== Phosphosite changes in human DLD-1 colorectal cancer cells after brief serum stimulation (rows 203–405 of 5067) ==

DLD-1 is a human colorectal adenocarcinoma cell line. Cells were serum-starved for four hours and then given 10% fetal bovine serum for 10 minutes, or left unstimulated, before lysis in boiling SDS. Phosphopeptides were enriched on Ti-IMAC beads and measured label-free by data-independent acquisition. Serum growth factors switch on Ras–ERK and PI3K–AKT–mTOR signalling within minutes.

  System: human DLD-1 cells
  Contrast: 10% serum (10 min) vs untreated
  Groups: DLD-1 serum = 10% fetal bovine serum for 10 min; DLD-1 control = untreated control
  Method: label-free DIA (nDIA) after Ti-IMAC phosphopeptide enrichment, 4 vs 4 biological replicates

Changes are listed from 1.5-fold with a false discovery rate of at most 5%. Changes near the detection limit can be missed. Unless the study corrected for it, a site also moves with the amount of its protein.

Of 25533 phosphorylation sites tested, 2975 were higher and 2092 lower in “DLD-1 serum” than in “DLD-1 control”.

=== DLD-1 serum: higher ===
KLC3 S495 (Kinesin light chain 3) [Q6P597]: 84-fold, 4/4 agree; MTM1 S588 (Myotubularin) [Q13496]: 82-fold, 4/4 agree; LARP1 T303 (La-related protein 1) [Q6PKG0]: 82-fold, 4/4 agree; LRRC41 S326 (Leucine-rich repeat-containing protein 41) [Q15345]: 82-fold, 4/4 agree; MTMR4 S961 (Phosphatidylinositol-3,5-bisphosphate 3-phosphatase MTMR4) [Q9NYA4]: 82-fold, 4/4 agree; ZC3H11A S759 (Zinc finger CCCH domain-containing protein 11A) [O75152]: 82-fold, 4/4 agree; PIK3R4 S925 (Phosphoinositide 3-kinase regulatory subunit 4) [Q99570]: 82-fold, 4/4 agree; KMT2D S2201 (Histone-lysine N-methyltransferase 2D) [O14686]: 82-fold, 4/4 agree; KIF18B S633 (Kinesin-like protein KIF18B) [Q86Y91]: 81-fold, 4/4 agree; AHNAK2 S4419 (Protein AHNAK2) [Q8IVF2]: 81-fold, 4/4 agree; ATAD5 S602 (ATPase family AAA domain-containing protein 5) [Q96QE3]: 80-fold, 4/4 agree; RPS6KA5 S212 (Ribosomal protein S6 kinase alpha-5) [O75582]: 79-fold, 4/4 agree; SZT2 S2136 (KICSTOR complex protein SZT2) [Q5T011]: 77-fold, 4/4 agree; IBTK S990 (Inhibitor of Bruton tyrosine kinase) [Q9P2D0]: 77-fold, 4/4 agree; SIPA1L3 S170 (Signal-induced proliferation-associated 1-like protein 3) [O60292]: 77-fold, 4/4 agree; CAST T135 (Calpastatin) [P20810]: 76-fold, 4/4 agree.
SUB1 S55 (Activated RNA polymerase II transcriptional coactivator p15) [P53999]: 76-fold, 4/4 agree; SACS S4264 (Sacsin) [Q9NZJ4]: 76-fold, 4/4 agree; PLEKHA6 S313 (Pleckstrin homology domain-containing family A member 6) [Q9Y2H5]: 74-fold, 4/4 agree; DOCK6 S880 (Dedicator of cytokinesis protein 6) [Q96HP0]: 74-fold, 4/4 agree; SETD1A S1517 (Histone-lysine N-methyltransferase SETD1A) [O15047]: 74-fold, 4/4 agree; ZNF263 S153 (Zinc finger protein 263) [O14978]: 72-fold, 4/4 agree; LRRFIP2 S324 (Leucine-rich repeat flightless-interacting protein 2) [Q9Y608]: 71-fold, 4/4 agree; CAMSAP2 S862 (Calmodulin-regulated spectrin-associated protein 2) [Q08AD1]: 71-fold, 4/4 agree; PLEKHH3 S76 (Pleckstrin homology domain-containing family H member 3) [Q7Z736]: 71-fold, 4/4 agree; TCOF1 S107 (Treacle protein) [Q13428]: 71-fold, 4/4 agree; PPP1R3D S23 (Protein phosphatase 1 regulatory subunit 3D) [O95685]: 71-fold, 4/4 agree; POM121 S396 (Nuclear envelope pore membrane protein POM 121) [Q96HA1]: 70-fold, 4/4 agree; EPS8L3 S230 (Epidermal growth factor receptor kinase substrate 8-like protein 3) [Q8TE67]: 70-fold, 4/4 agree; GGA2 S177 (ADP-ribosylation factor-binding protein GGA2) [Q9UJY4]: 70-fold, 4/4 agree; NHS S551 (Actin remodeling regulator NHS) [Q6T4R5]: 70-fold, 4/4 agree; NEDD4L S340 (E3 ubiquitin-protein ligase NEDD4-like) [Q96PU5]: 69-fold, 4/4 agree.
CHD1 S1385 (Chromodomain-helicase-DNA-binding protein 1) [O14646]: 68-fold, 4/4 agree; INF2 T1054 (Inverted formin-2) [Q27J81]: 68-fold, 4/4 agree; FRS2 S354 (Fibroblast growth factor receptor substrate 2) [Q8WU20]: 67-fold, 4/4 agree; RANBP2 T2504 (E3 SUMO-protein ligase RanBP2) [P49792]: 67-fold, 4/4 agree; CCDC85C T269 (Coiled-coil domain-containing protein 85C) [A6NKD9]: 66-fold, 4/4 agree; ZMYND11 S421 (Zinc finger MYND domain-containing protein 11) [Q15326]: 65-fold, 4/4 agree; DSP S2551 (Desmoplakin) [P15924]: 65-fold, 4/4 agree; GRK6 S484 (G protein-coupled receptor kinase 6) [P43250]: 65-fold, 4/4 agree; C2orf49 S143 (Ashwin) [Q9BVC5]: 64-fold, 4/4 agree; TFDP2 T26 (Transcription factor Dp-2) [Q14188]: 64-fold, 4/4 agree; EPHA1 S906 (Ephrin type-A receptor 1) [P21709]: 63-fold, 4/4 agree; ELK1 T417 (ETS domain-containing protein Elk-1) [P19419]: 62-fold, 4/4 agree; TSC1 S1100 (Hamartin) [Q92574]: 62-fold, 4/4 agree; OPTN S526 (Optineurin) [Q96CV9]: 61-fold, 4/4 agree; CCM2 T239 (Cerebral cavernous malformations 2 protein) [Q9BSQ5]: 61-fold, 4/4 agree; ARMC5 S118 (Armadillo repeat-containing protein 5) [Q96C12]: 61-fold, 4/4 agree.
ACACA S23 (Acetyl-CoA carboxylase 1) [Q13085]: 60-fold, 4/4 agree; FOXO3 S425 (Forkhead box protein O3) [O43524]: 59-fold, 4/4 agree; POLE S1208 (DNA polymerase epsilon catalytic subunit A) [Q07864]: 59-fold, 4/4 agree; MBD1 S393 (Methyl-CpG-binding domain protein 1) [Q9UIS9]: 59-fold, 4/4 agree; RPTOR S696 (Regulatory-associated protein of mTOR) [Q8N122]: 59-fold, 4/4 agree; BAZ1A S1339 (Bromodomain adjacent to zinc finger domain protein 1A) [Q9NRL2]: 59-fold, 4/4 agree; GTF3C1 S844 (General transcription factor 3C polypeptide 1) [Q12789]: 58-fold, 4/4 agree; CUX1 S1215 (Homeobox protein cut-like 1) [P39880]: 58-fold, 4/4 agree; INAVA S340 (Innate immunity activator protein) [Q3KP66]: 58-fold, 4/4 agree; SHROOM1 T81 (Protein Shroom1) [Q2M3G4]: 58-fold, 4/4 agree; NUMB S241 (Protein numb homolog) [P49757]: 56-fold, 4/4 agree; TAB2 S350 (TGF-beta-activated kinase 1 and MAP3K7-binding protein 2) [Q9NYJ8]: 56-fold, 4/4 agree; DLGAP5 S332 (Disks large-associated protein 5) [Q15398]: 56-fold, 4/4 agree; DUS3L S236 (tRNA-dihydrouridine(47) synthase [NAD(P)(+)]-like) [Q96G46]: 55-fold, 4/4 agree; GDAP1 S169 (Ganglioside-induced differentiation-associated protein 1) [Q8TB36]: 55-fold, 4/4 agree; SPTAN1 S2009 (Spectrin alpha chain, non-erythrocytic 1) [Q13813]: 55-fold, 4/4 agree.
MAST2 S1089 (Microtubule-associated serine/threonine-protein kinase 2) [Q6P0Q8]: 55-fold, 4/4 agree; DENND4A S1281 (C-myc promoter-binding protein) [Q7Z401]: 54-fold, 4/4 agree; MACO1 S637 (Macoilin) [Q8N5G2]: 54-fold, 4/4 agree; UBR5 S2369 (E3 ubiquitin-protein ligase UBR5) [O95071]: 54-fold, 4/4 agree; STAU1 Y305 (Double-stranded RNA-binding protein Staufen homolog 1) [O95793]: 53-fold, 4/4 agree; SRGAP1 T1004 (SLIT-ROBO Rho GTPase-activating protein 1) [Q7Z6B7]: 53-fold, 4/4 agree; SAMD4B S243 (Protein Smaug homolog 2) [Q5PRF9]: 53-fold, 4/4 agree; FAT1 S4316 (Protocadherin Fat 1) [Q14517]: 53-fold, 4/4 agree; CRACDL S185 (CRACD-like protein) [Q6NV74]: 53-fold, 4/4 agree; MACO1 S634 (Macoilin) [Q8N5G2]: 53-fold, 4/4 agree; MED26 S322 (Mediator of RNA polymerase II transcription subunit 26) [O95402]: 53-fold, 4/4 agree; ZBTB21 S348 (Zinc finger and BTB domain-containing protein 21) [Q9ULJ3]: 53-fold, 4/4 agree; HPS5 S429 (BLOC-2 complex member HPS5) [Q9UPZ3]: 52-fold, 4/4 agree; AHCTF1 S2063 (Protein ELYS) [Q8WYP5]: 51-fold, 4/4 agree; SYNJ1 S1080 (Synaptojanin-1) [O43426]: 51-fold, 4/4 agree; IL6ST S839 (Interleukin-6 receptor subunit beta) [P40189]: 50-fold, 4/4 agree.
TSC22D4 S158 (TSC22 domain family protein 4) [Q9Y3Q8]: 50-fold, 4/4 agree; SETD1A T388 (Histone-lysine N-methyltransferase SETD1A) [O15047]: 50-fold, 4/4 agree; SAMD9 S156 (Sterile alpha motif domain-containing protein 9) [Q5K651]: 50-fold, 4/4 agree; NASP T700 (Nuclear autoantigenic sperm protein) [P49321]: 49-fold, 4/4 agree; BMS1 S396 (Ribosome biogenesis protein BMS1 homolog) [Q14692]: 49-fold, 4/4 agree; FAM168B T185 (Myelin-associated neurite-outgrowth inhibitor) [A1KXE4]: 49-fold, 4/4 agree; CNOT2 S157 (CCR4-NOT transcription complex subunit 2) [Q9NZN8]: 49-fold, 4/4 agree; RPS6 S244 (Small ribosomal subunit protein eS6) [P62753]: 49-fold, 4/4 agree; TANC1 S214 (Protein TANC1) [Q9C0D5]: 49-fold, 4/4 agree; GOLGA4 S26 (Golgin subfamily A member 4) [Q13439]: 48-fold, 4/4 agree; EPC2 S754 (Enhancer of polycomb homolog 2) [Q52LR7]: 48-fold, 4/4 agree; CDC73 S178 (Parafibromin) [Q6P1J9]: 47-fold, 4/4 agree; SHROOM3 S1118 (Protein Shroom3) [Q8TF72]: 47-fold, 4/4 agree; ZMYM3 S1045 (Zinc finger MYM-type protein 3) [Q14202]: 47-fold, 4/4 agree; SPEN S2452 (Msx2-interacting protein) [Q96T58]: 47-fold, 4/4 agree; CEP68 S349 (Centrosomal protein of 68 kDa) [Q76N32]: 47-fold, 4/4 agree.
CREBBP T974 (CREB-binding protein) [Q92793]: 47-fold, 4/4 agree; RPS6KA1 T359 (Ribosomal protein S6 kinase alpha-1) [Q15418]: 47-fold, 4/4 agree; TOB2 S254 (Protein Tob2) [Q14106]: 46-fold, 4/4 agree; RABGAP1L S71 (Rab GTPase-activating protein 1-like) [Q5R372]: 46-fold, 4/4 agree; PCNP S142 (PEST proteolytic signal-containing nuclear protein) [Q8WW12]: 46-fold, 4/4 agree; TAF9 T159 (Transcription initiation factor TFIID subunit 9) [Q16594]: 46-fold, 4/4 agree.

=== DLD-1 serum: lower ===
CCDC85C S179 (Coiled-coil domain-containing protein 85C) [A6NKD9]: 58-fold, 4/4 agree; CRYBG3 S347 (Very large A-kinase anchor protein) [Q68DQ2]: 56-fold, 4/4 agree; KTN1 S109 (Kinectin) [Q86UP2]: 56-fold, 4/4 agree; ZDHHC5 T411 (Palmitoyltransferase ZDHHC5) [Q9C0B5]: 55-fold, 4/4 agree; SDCBP Y91 (Syntenin-1) [O00560]: 55-fold, 4/4 agree; KIF20B T1644 (Kinesin-like protein KIF20B) [Q96Q89]: 55-fold, 4/4 agree; ALG5 S62 (Dolichyl-phosphate beta-glucosyltransferase) [Q9Y673]: 55-fold, 4/4 agree; C2CD5 S307 (C2 domain-containing protein 5) [Q86YS7]: 55-fold, 4/4 agree; HMGCR T355 (3-hydroxy-3-methylglutaryl-coenzyme A reductase) [P04035]: 54-fold, 4/4 agree; JUP S94 (Junction plakoglobin) [P14923]: 54-fold, 4/4 agree; USP37 T631 (Ubiquitin carboxyl-terminal hydrolase 37) [Q86T82]: 53-fold, 4/4 agree; MTCL1 S923 (Microtubule cross-linking factor 1) [Q9Y4B5]: 53-fold, 4/4 agree; PPP1R9B S192 (Neurabin-2) [Q96SB3]: 52-fold, 4/4 agree; ZNF318 S688 (Zinc finger protein 318) [Q5VUA4]: 52-fold, 4/4 agree; TRIP12 S991 (E3 ubiquitin-protein ligase TRIP12) [Q14669]: 51-fold, 4/4 agree; TMF1 S170 (TATA element modulatory factor) [P82094]: 51-fold, 4/4 agree; PRRC2B S1489 (Protein PRRC2B) [Q5JSZ5]: 51-fold, 4/4 agree; CCDC120 S393 (Coiled-coil domain-containing protein 120) [Q96HB5]: 51-fold, 4/4 agree; MYO18A S1068 (Unconventional myosin-XVIIIa) [Q92614]: 50-fold, 4/4 agree; USP5 S785 (Ubiquitin carboxyl-terminal hydrolase 5) [P45974]: 50-fold, 4/4 agree; ZNF592 S361 (Zinc finger protein 592) [Q92610]: 50-fold, 4/4 agree; RABEPK S133 (Rab9 effector protein with kelch motifs) [Q7Z6M1]: 49-fold, 4/4 agree; IRS2 Y653 (Insulin receptor substrate 2) [Q9Y4H2]: 49-fold, 4/4 agree; NAV3 S1487 (Neuron navigator 3) [Q8IVL0]: 49-fold, 4/4 agree; SETD2 S1885 (Histone-lysine N-methyltransferase SETD2) [Q9BYW2]: 49-fold, 4/4 agree.
CFAP97 S474 (Cilia- and flagella-associated protein 97) [Q9P2B7]: 49-fold, 4/4 agree; BMP2K S1041 (BMP-2-inducible protein kinase) [Q9NSY1]: 49-fold, 4/4 agree; ABL2 S1054 (Tyrosine-protein kinase ABL2) [P42684]: 49-fold, 4/4 agree; ARHGAP31 S1178 (Rho GTPase-activating protein 31) [Q2M1Z3]: 48-fold, 4/4 agree; NCAPD3 S892 (Condensin-2 complex subunit D3) [P42695]: 47-fold, 4/4 agree; GAB2 Y476 (GRB2-associated-binding protein 2) [Q9UQC2]: 46-fold, 4/4 agree; PHLDB1 S551 (Pleckstrin homology-like domain family B member 1) [Q86UU1]: 46-fold, 4/4 agree; INPP5F S878 (Phosphatidylinositide phosphatase SAC2) [Q9Y2H2]: 45-fold, 4/4 agree; MYO18A S1070 (Unconventional myosin-XVIIIa) [Q92614]: 45-fold, 4/4 agree; ICE2 S601 (Little elongation complex subunit 2) [Q659A1]: 45-fold, 4/4 agree; CAMK2D T311 (Calcium/calmodulin-dependent protein kinase type II subunit delta) [Q13557]: 44-fold, 4/4 agree; UIMC1 S463 (BRCA1-A complex subunit RAP80) [Q96RL1]: 44-fold, 4/4 agree; REPS1 S162 (RalBP1-associated Eps domain-containing protein 1) [Q96D71]: 44-fold, 4/4 agree; AHNAK S283 (Neuroblast differentiation-associated protein AHNAK) [Q09666]: 43-fold, 4/4 agree; MYC S86 (Myc proto-oncogene protein) [P01106]: 43-fold, 4/4 agree; SHANK2 S1104 (SH3 and multiple ankyrin repeat domains protein 2) [Q9UPX8]: 43-fold, 4/4 agree; ARHGAP21 S1385 (Rho GTPase-activating protein 21) [Q5T5U3]: 43-fold, 4/4 agree; PKP2 Y10 (Plakophilin-2) [Q99959]: 42-fold, 4/4 agree; DLAT S98 (Dihydrolipoyllysine-residue acetyltransferase component of pyruvate dehydrogenase complex, mitochondrial) [P10515]: 42-fold, 4/4 agree; SRGAP1 S1005 (SLIT-ROBO Rho GTPase-activating protein 1) [Q7Z6B7]: 41-fold, 4/4 agree; LMO7 S263 (LIM domain only protein 7) [Q8WWI1]: 41-fold, 4/4 agree; IBTK S992 (Inhibitor of Bruton tyrosine kinase) [Q9P2D0]: 41-fold, 4/4 agree; MAGI1 T764 (Membrane-associated guanylate kinase, WW and PDZ domain-containing protein 1) [Q96QZ7]: 40-fold, 4/4 agree; BUB1B S1043 (Mitotic checkpoint serine/threonine-protein kinase BUB1 beta) [O60566]: 40-fold, 4/4 agree; TRAPPC12 S184 (Trafficking protein particle complex subunit 12) [Q8WVT3]: 40-fold, 4/4 agree.
UBAP2L S360 (Ubiquitin-associated protein 2-like) [Q14157]: 39-fold, 4/4 agree; CDKAL1 S449 (Threonylcarbamoyladenosine tRNA methylthiotransferase) [Q5VV42]: 39-fold, 4/4 agree; ZC2HC1A S223 (Zinc finger C2HC domain-containing protein 1A) [Q96GY0]: 39-fold, 4/4 agree; WWC3 S514 (Protein WWC3) [Q9ULE0]: 39-fold, 4/4 agree; IRS1 S315 (Insulin receptor substrate 1) [P35568]: 39-fold, 4/4 agree; HNRNPA0 S19 (Heterogeneous nuclear ribonucleoprotein A0) [Q13151]: 38-fold, 4/4 agree; AKAP11 S422 (A-kinase anchor protein 11) [Q9UKA4]: 38-fold, 4/4 agree; KMT2B S1553 (Histone-lysine N-methyltransferase 2B) [Q9UMN6]: 38-fold, 4/4 agree; CABLES1 S73 (CDK5 and ABL1 enzyme substrate 1) [Q8TDN4]: 38-fold, 4/4 agree; SMNDC1 S63 (Survival of motor neuron-related-splicing factor 30) [O75940]: 38-fold, 4/4 agree; KSR1 T270 (Kinase suppressor of Ras 1) [Q8IVT5]: 37-fold, 4/4 agree; RAPGEF1 S253 (Rap guanine nucleotide exchange factor 1) [Q13905]: 37-fold, 4/4 agree; HIVEP1 S2353 (Zinc finger protein 40) [P15822]: 37-fold, 4/4 agree; C2orf49 T198 (Ashwin) [Q9BVC5]: 37-fold, 4/4 agree; CASKIN2 S1135 (Caskin-2) [Q8WXE0]: 37-fold, 4/4 agree; TOB2 S239 (Protein Tob2) [Q14106]: 37-fold, 4/4 agree; WDR44 S199 (WD repeat-containing protein 44) [Q5JSH3]: 37-fold, 4/4 agree; PLEKHG3 S1154 (Pleckstrin homology domain-containing family G member 3) [A1L390]: 37-fold, 4/4 agree; NHSL1 S1472 (NHS-like protein 1) [Q5SYE7]: 36-fold, 4/4 agree; MTMR2 S6 (Phosphatidylinositol-3,5-bisphosphate 3-phosphatase MTMR2) [Q13614]: 36-fold, 4/4 agree; RTN4 S124 (Reticulon-4) [Q9NQC3]: 36-fold, 4/4 agree; RPS6KC1 S786 (Ribosomal protein S6 kinase delta-1) [Q96S38]: 36-fold, 4/4 agree; SHROOM3 S1462 (Protein Shroom3) [Q8TF72]: 36-fold, 4/4 agree; SAMD4A T583 (Protein Smaug homolog 1) [Q9UPU9]: 35-fold, 4/4 agree; KRT20 S293 (Keratin, type I cytoskeletal 20) [P35900]: 35-fold, 4/4 agree.
ANKRD17 S2042 (Ankyrin repeat domain-containing protein 17) [O75179]: 35-fold, 4/4 agree; CAMSAP3 S373 (Calmodulin-regulated spectrin-associated protein 3) [Q9P1Y5]: 34-fold, 4/4 agree; ANKLE2 S806 (Ankyrin repeat and LEM domain-containing protein 2) [Q86XL3]: 34-fold, 4/4 agree; PRKAA1 S360 (5'-AMP-activated protein kinase catalytic subunit alpha-1) [Q13131]: 34-fold, 4/4 agree; BCAM S596 (Basal cell adhesion molecule) [P50895]: 34-fold, 4/4 agree; HOXB9 Y78 (Homeobox protein Hox-B9) [P17482]: 34-fold, 4/4 agree; CEP170 S1198 (Centrosomal protein of 170 kDa) [Q5SW79]: 33-fold, 4/4 agree; PHLDB2 S175 (Pleckstrin homology-like domain family B member 2) [Q86SQ0]: 33-fold, 4/4 agree; DOT1L S1007 (Histone-lysine N-methyltransferase, H3 lysine-79 specific) [Q8TEK3]: 33-fold, 4/4 agree; DST S7422 (Dystonin) [Q03001]: 33-fold, 4/4 agree; MAML1 S321 (Mastermind-like protein 1) [Q92585]: 33-fold, 4/4 agree; EPB41L2 T673 (Band 4.1-like protein 2) [O43491]: 33-fold, 4/4 agree; ICE1 T252 (Little elongation complex subunit 1) [Q9Y2F5]: 32-fold, 4/4 agree; DEPTOR S244 (DEP domain-containing mTOR-interacting protein) [Q8TB45]: 32-fold, 4/4 agree; ZNF19 S286 (Zinc finger protein 19) [P17023]: 32-fold, 4/4 agree; LRCH4 S64 (Leucine-rich repeat and calponin homology domain-containing protein 4) [O75427]: 32-fold, 4/4 agree; TAF1 S1173 (Transcription initiation factor TFIID subunit 1) [P21675]: 32-fold, 4/4 agree; ELF2 T374 (ETS-related transcription factor Elf-2) [Q15723]: 32-fold, 4/4 agree; IGSF3 T1179 (Immunoglobulin superfamily member 3) [O75054]: 31-fold, 4/4 agree; DYNC1LI1 T515 (Cytoplasmic dynein 1 light intermediate chain 1) [Q9Y6G9]: 30-fold, 4/4 agree; NBEAL1 T2515 (Neurobeachin-like protein 1) [Q6ZS30]: 30-fold, 4/4 agree; BLTP1 S1436 (Bridge-like lipid transfer protein family member 1) [Q2LD37]: 30-fold, 4/4 agree; SRSF2 S208 (Serine/arginine-rich splicing factor 2) [Q01130]: 30-fold, 4/4 agree; PHLDB1 S539 (Pleckstrin homology-like domain family B member 1) [Q86UU1]: 29-fold, 4/4 agree; FAM83H S685 (Protein FAM83H) [Q6ZRV2]: 29-fold, 4/4 agree.
BRWD3 S1466 (Bromodomain and WD repeat-containing protein 3) [Q6RI45]: 28-fold, 4/4 agree.